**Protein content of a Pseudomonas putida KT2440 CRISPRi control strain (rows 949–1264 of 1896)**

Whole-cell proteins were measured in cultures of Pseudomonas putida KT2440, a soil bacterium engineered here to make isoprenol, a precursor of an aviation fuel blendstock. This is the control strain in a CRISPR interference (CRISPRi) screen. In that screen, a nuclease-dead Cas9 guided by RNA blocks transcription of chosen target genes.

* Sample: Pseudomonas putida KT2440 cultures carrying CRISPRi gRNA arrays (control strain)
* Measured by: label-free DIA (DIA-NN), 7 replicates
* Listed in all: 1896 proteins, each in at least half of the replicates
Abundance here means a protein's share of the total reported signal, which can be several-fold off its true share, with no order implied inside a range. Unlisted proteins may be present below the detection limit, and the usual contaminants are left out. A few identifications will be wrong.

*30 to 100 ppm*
gene	name
aapQ	General amino acid ABC transporter, permease protein
aer-2	Aerotaxis receptor Aer-2
algB	Alginate biosynthesis transcriptional regulatory protein AlgB
algT	RNA polymerase sigma factor
allA	Ureidoglycolate lyase
apaG	Protein ApaG
apaH	Bis(5'-nucleosyl)-tetraphosphatase, symmetrical
aroE-1	Shikimate dehydrogenase (NADP(+))
aroQ1	3-dehydroquinate dehydratase 1
aruF	Arginine N-succinyltransferase
astB	N-succinylarginine dihydrolase
astE	Succinylglutamate desuccinylase
atpB	ATP synthase subunit a
bioA	Adenosylmethionine-8-amino-7-oxononanoate aminotransferase
bkdA1	2-oxoisovalerate dehydrogenase, alpha subunit
bkdA2	2-oxoisovalerate dehydrogenase, beta subunit
braF	Branched-chain amino acid ABC transporter, ATP-binding protein
braG	Branched-chain amino acid ABC transporter, ATP-binding protein
ccoO-1	Cytochrome c oxidase, cbb3-type, subunit II
cheR2	Chemotaxis protein methyltransferase Cher2
cmaX	CmaX protein
cmpX	CmpX protein
coaE	Dephospho-CoA kinase
cobI	Precorrin-2 C20-methyltransferase
copB	Copper resistance protein B
cpoB	Cell division coordinator CpoB
cspA-1	Cold shock protein CspA
cyaY	Iron-sulfur cluster assembly protein CyaY
czrR-1	DNA-binding response regulator CzrR
dacB	D-alanyl-D-alanine carboxypeptidase
dapE	Succinyl-diaminopimelate desuccinylase
dapF	Diaminopimelate epimerase
dnaB	Replicative DNA helicase
dusA	tRNA-dihydrouridine(20/20a) synthase
dut	Deoxyuridine 5'-triphosphate nucleotidohydrolase
dxr	1-deoxy-D-xylulose 5-phosphate reductoisomerase
estB	Carboxylesterase
eutB	Ethanolamine ammonia-lyase, heavy subunit
eutC	Ethanolamine ammonia-lyase small subunit
flgK	Flagellar hook-associated protein FlgK
flhF	Flagellar biosynthetic protein FlhF
folC	Folylpolyglutamate synthetase
fruA	Phosphotransferase system, fructose-specific IIBC component
ftsK	DNA translocase FtsK
ftsX	Cell division protein FtsX
gatC	Aspartyl/glutamyl-tRNA(Asn/Gln) amidotransferase subunit C
gcvH1	Glycine cleavage system H protein 1
gcvP2	Glycine dehydrogenase (decarboxylating) 2
gloB	Hydroxyacylglutathione hydrolase
gmhA	Phosphoheptose isomerase
gmhB	D-glycero-beta-D-manno-heptose-1,7-bisphosphate 7-phosphatase
gmk	Guanylate kinase
hemK	Release factor glutamine methyltransferase
hexR	HTH-type transcriptional regulator HexR
hprA	Glycerate dehydrogenase
hscB	Co-chaperone protein HscB homolog
hupA	DNA-binding protein HU-alpha
iscA	Iron-binding protein IscA
kdtA	3-deoxy-D-manno-octulosonic-acid transferase
lolC	Lipoprotein releasing system, permease protein
lolD	Lipoprotein-releasing system ATP-binding protein LolD
lolE	Lipoprotein releasing system, permease protein
lpd3	Dihydrolipoyl dehydrogenase
lpdV	Dihydrolipoyl dehydrogenase
lptC	Lipopolysaccharide export system protein LptC
lrp	Leucine-responsive regulatory protein
metW	Methionine biosynthesis protein
metXS	Homoserine O-succinyltransferase
mgtE	Magnesium transporter MgtE
miaA	tRNA dimethylallyltransferase
mioC	MioC protein
mnmE	tRNA modification GTPase MnmE
moaB-1	Molybdenum cofactor biosynthesis protein B
moaE	Molybdenum cofactor biosynthesis protein E
motA	Flagellar motor protein MotA
mrcB	Penicillin-binding protein 1B
mreC	Rod shape determining protein MreC
mscL	Large-conductance mechanosensitive channel
murG	UDP-N-acetylglucosamine--N-acetylmuramyl-(pentapeptide) pyrophosphoryl-undecaprenol N-acetylglucosamine transferase
murU	N-acetylmuramate alpha-1-phosphate uridylyltransferase
nadK	NAD kinase
nfuA	Fe/S biogenesis protein NfuA
nhaA2	Na(+)/H(+) antiporter NhaA 2
nicB	Nicotinate dehydrogenase subunit B
nuoH	NADH-quinone oxidoreductase subunit H
opgH	Glucans biosynthesis glucosyltransferase H
oprG	Outer membrane protein OprG
orn	Oligoribonuclease
panB	3-methyl-2-oxobutanoate hydroxymethyltransferase
pcaD	3-oxoadipate enol-lactone hydrolase
pdxA	4-hydroxythreonine-4-phosphate dehydrogenase
pet18	Aminopyrimidine aminohydrolase
petB	Cytochrome b
phhB	Pterin-4-alpha-carbinolamine dehydratase
phnW	2-aminoethylphosphonate--pyruvate transaminase
phnX	Phosphonoacetaldehyde hydrolase
pprA	Alginate biosynthesis protein PprA
PP_0046	Porin, putative
PP_0052	Metallo-beta-lactamase family protein
PP_0063	Lipid A biosynthesis lauroyl acyltransferase, putative
PP_0111	Sco1/SenC family protein
PP_0139	Lipoprotein, putative
PP_0140	Mce/MlaD domain-containing protein
PP_0166	HlyD family secretion protein
PP_0173	Transcriptional factor-related protein
PP_0182	Uncharacterized protein
PP_0196	ABC transporter, ATP-binding protein, putative
PP_0202	CBS domain protein
PP_0228	Serine acetyltransferase
PP_0283	Amino acid ABC transporter, ATP-binding protein
PP_0296	Glycine betaine/L-proline ABC transporter, periplasmic binding protein
PP_0346	Heptose kinase WapQ, putative
PP_0347	Serine/threonine protein kinase
PP_0375	Prolyl oligopeptidase family protein
PP_0382	Carbon-nitrogen hydrolase family protein
PP_0425	OsmC family protein
PP_0500	dTDP-4-rhamnose reductase-related protein
PP_0501	NAD-dependent epimerase/dehydratase family protein
PP_0512	Lipoprotein
PP_0550	NAD(P)-binding domain-containing protein
PP_0581	3-oxoacyl-(Acyl-carrier-protein) reductase
PP_0624	Laccase domain protein
PP_0735	Molybdopterin biosynthesis MoeB protein, putative
PP_0747	Hypoxanthine phosphoribosyltransferase, putative
PP_0749	Uncharacterized protein
PP_0769	Sensor histidine kinase
PP_0777	Glutathione peroxidase
PP_0797	DUF2383 domain-containing protein
PP_0858	Aminotransferase, class I
PP_0859	Carbon-nitrogen hydrolase family protein
PP_0869	Glycine betaine/carnitine/choline ABC transporter, permease protein, putative
PP_0893	ThiJ/PfpI family protein
PP_0914	GGDEF domain protein
PP_0939	Carbon-nitrogen hydrolase family protein
PP_0973	Nucleoid-associated protein PP_0973
PP_0998	DUF5064 domain-containing protein
PP_1014	Aldose-ketose isomerase
PP_1017	Sugar ABC transporter, permease protein
PP_1066	Sigma-54 dependent response regulator
PP_1069	Amino acid ABC transporter, permease protein
PP_1070	Amino acid ABC transporter, permease protein
PP_1087	Outer membrane protein, OmpA family
PP_1113	Pyridoxal-phosphate dependent enzyme family protein
PP_1152	Membrane fusion protein, putative
PP_1162	Glutathione S-transferase family protein
PP_1191	S4 domain protein
PP_1207	HIT domain-containing protein
PP_1214	Probable transcriptional regulatory protein PP_1214
PP_1232	Putative beta-barrel assembly-enhancing protease
PP_1246	Conserved domain protein
PP_1262	Transcriptional regulator, LysR family
PP_1272	Multidrug efflux MFS membrane fusion protein, putative
PP_1302	GTP cyclohydrolase 1 type 2 homolog
PP_1348	MutT/nudix family protein/thiamine-phosphate pyrophosphorylase, putative
PP_1353	Small-conductance mechanosensitive channel
PP_1358	Heme iron utilization protein
PP_1373	Low-affinity inorganic phosphate transporter
PP_1398	Flavin reductase like domain-containing protein
PP_1486	Polyamine ABC transporter, periplasmic polyamine-binding protein
PP_1494	Response regulator/GGDEF domain protein
PP_1510	Carboxyvinyl-carboxyphosphonate phosphorylmutase, putative
PP_1519	Lipoprotein, putative
PP_1658	Nucleoprotein/polynucleotide-associated enzyme
PP_1666	DUF2066 domain-containing protein
PP_1695	Sodium-solute symporter/sensory box histidine kinase/response regulator, putative
PP_1741	Glycine betaine-binding protein, putative
PP_1790	Acylneuraminate cytidylyltransferase, putative
PP_1794	DUF4214 domain-containing protein
PP_1816	Alcohol dehydrogenase, zinc-containing
PP_1832	1,2-dihydroxy-3-keto-5-methylthiopentene dioxygenase
PP_1874	Glutathione peroxidase
PP_1877	GAF domain protein
PP_1893	Acyl-CoA dehydrogenase, putative
PP_1894	Glutathione S-transferase family protein
PP_1898	MotA/TolQ/ExbB proton channel family protein
PP_1967	Deoxyribonuclease, TatD family
PP_1992	Semialdehyde dehydrogenase family protein
PP_2094	Nitrate-binding protein NasS, putative
PP_2129	MOSC domain-containing protein
PP_2140	PasA protein
PP_2144	Transcriptional regulator, TetR family
PP_2147	Peptidoglycan-binding protein CsiV
PP_2165	Response regulator
PP_2166	Anti-anti-sigma factor
PP_2220	C4-type zinc finger protein, DksA/TraR family
PP_2223	Uncharacterized protein
PP_2305	PNPLA domain-containing protein
PP_2308	Acyl-CoA thioesterase II, putative
PP_2355	Response regulator
PP_2449	SPOR domain-containing protein
PP_2462	Lipoprotein
PP_2476	Alcohol dehydrogenase, zinc-containing
PP_2536	Glutathione S-transferase family protein
PP_2545	Trans-aconitate methyltransferase, putative
PP_2550	Probable transcriptional regulatory protein PP_2550
PP_2794	Oxidoreductase, short chain dehydrogenase/reductase family
PP_2930	L-serine dehydratase, putative
PP_2969	Repressor of copper utilisation proteins
PP_3100	Type VI secretion protein
PP_3106	Uncharacterized protein
PP_3127	Exopolysaccharide transport protein, putative
PP_3157	Inositol monophosphatase family protein
PP_3174	Oxidoreductase, putative
PP_3186	Transcriptional activator, putative
PP_3359	Hydroxycinnamic acid degradation regulator, putative
PP_3377	2-ketogluconate transporter, putative
PP_3404	AB hydrolase-1 domain-containing protein
PP_3414	Methyl-accepting chemotaxis transducer/sensory box protein
PP_3491	Enoly-coenzyme A hydratase/isomerase family protein
PP_3509	Glyoxalase family protein
PP_3527	Transcriptional regulator, TetR family
PP_3547	Oxidoreductase, short chain dehydrogenase/reductase family
PP_3680	OLD protein-like TOPRIM domain-containing protein
PP_3705	Uncharacterized protein
PP_3707	DUF6602 domain-containing protein
PP_3761	Sensor histidine kinase/response regulator
PP_3806	Hydrolase, isochorismatase family
PP_3825	DUF1883 domain-containing protein
PP_3827	Nitronate monooxygenase
PP_3834	non-specific serine/threonine protein kinase
PP_3901	DUF1654 domain-containing protein
PP_3909	Uncharacterized protein
PP_3957	Choline/carnitine/betaine transporter family protein
PP_3988	ATP-binding protein
PP_3997	Glycosyl transferase, putative
PP_4013	MutT/nudix family protein
PP_4017	JmjC domain-containing protein
PP_4147	Peptide ABC transporter, periplamic peptide-binding protein
PP_4150	Peptide ABC transporter, ATP-binding protein
PP_4199	Lipoprotein, putative
PP_4259	Iron-sulfur cluster-binding protein
PP_4260	FixH family protein
PP_4268	Nucleoid-associated protein PP_4268
PP_4286	Polysaccharide deacetylase family protein
PP_4287	2-oxo-4-hydroxy-4-carboxy-5-ureidoimidazoline decarboxylase
PP_4295	Transcriptional regulator, TetR family
PP_4319	Lipoprotein
PP_4334	ParA family protein
PP_4364	Anti-sigma F factor antagonist, putative
PP_4377	Flagellin FlaG, putative
PP_4476	Topoisomerase II
PP_4483	Basic amino acid ABC transporter, ATP-binding protein
PP_4499	Sua5/YciO/YrdC/YwlC family protein
PP_4562	Uncharacterized protein
PP_4570	Aspartyl/asparaginy/proline hydroxylase domain-containing protein
PP_4619	Maleylacetoacetate isomerase, putative
PP_4632	Oxidoreductase, short-chain dehydrogenase/reductase family
PP_4633	SMc04008-like domain-containing protein
PP_4636	Beta-ketothiolase
PP_4642	Cyclic diguanosine monophosphate-binding protein
PP_4692	Aminotransferase, class I
PP_4704	DUF748 domain-containing protein
PP_4738	Uncharacterized protein
PP_4760	Alcohol dehydrogenase, zinc-containing
PP_4817	MaoC domain protein
PP_4819	Zinc finger/thioredoxin putative domain-containing protein
PP_4904	Motility protein, MotB family
PP_4905	Motility protein, MotA family
PP_4939	Glycosyltransferase family 2 protein
PP_4940	Glycosyltransferase
PP_4969	DUF1090 domain-containing protein
PP_5008	Polyhydroxyalkanoate granule-associated protein GA1
PP_5023	Amino acid ABC transporter, permease protein
PP_5039	DUF924 domain-containing protein
PP_5100	dITP/XTP pyrophosphatase
PP_5114	Ribosomal RNA small subunit methyltransferase D
PP_5154	Oxidoreductase, FAD-binding, putative
PP_5165	Lipoprotein, putative
PP_5229	DUF484 family protein
PP_5235	Ubiquinone biosynthesis accessory factor UbiK
PP_5258	Aldehyde dehydrogenase family protein
PP_5273	Oxidoreductase, putative
PP_5279	(S)-ureidoglycine aminohydrolase cupin domain-containing protein
PP_5332	Putative glucose-6-phosphate 1-epimerase
PP_5378	Cytochrome c family protein
prmA	Ribosomal protein L11 methyltransferase
psd	Phosphatidylserine decarboxylase proenzyme
pstS	Phosphate ABC transporter, periplasmic phosphate-binding protein
pta	Phosphate acetyltransferase
recN	DNA repair protein RecN
rhlB	ATP-dependent RNA helicase RhlB
ribE-1	Riboflavin synthase, alpha subunit
rimM	Ribosome maturation factor RimM
rimO	Ribosomal protein uS12 methylthiotransferase RimO
rimP	Ribosome maturation factor RimP
rlmE	Ribosomal RNA large subunit methyltransferase E
rlmG	Ribosomal RNA large subunit methyltransferase G
rmlC	dTDP-4-dehydrorhamnose 3,5-epimerase
rnc	Ribonuclease 3
rnd	Ribonuclease D
rnk	Nucleoside diphosphate kinase regulator
rph	Ribonuclease PH
rsgA	Small ribosomal subunit biogenesis GTPase RsgA
rsmB	Ribosomal RNA small subunit methyltransferase B
ruvB	Holliday junction branch migration complex subunit RuvB
sbcB	Exodeoxyribonuclease I
sbcC	Exonuclease SbcC
selD	Selenide, water dikinase
sspB	Stringent starvation protein B
surE	5'-nucleotidase SurE
tesB	Acyl-CoA thioesterase II
thiE	Thiamine-phosphate synthase
thiI	tRNA sulfurtransferase
thyA	Thymidylate synthase
trmJ	tRNA (cytidine/uridine-2'-O-)-methyltransferase TrmJ
ttcA	tRNA-cytidine(32) 2-sulfurtransferase
ttg2B	Toluene tolerance ABC efflux transporter, permease
ubiF	2-octaprenyl-3-methyl-6-methoxy-1,4-benzoquinol hydroxylase
ubiG	Ubiquinone biosynthesis O-methyltransferase
ureA	Urease subunit gamma
ureE	Urease accessory protein UreE
waaF	Heptosyltransferase II
waaP	Lipopolysaccharide core heptose(I) kinase
xdhA	Xanthine dehydrogenase, XdhA subunit
xthA	Exodeoxyribonuclease III
ybeY	Endoribonuclease YbeY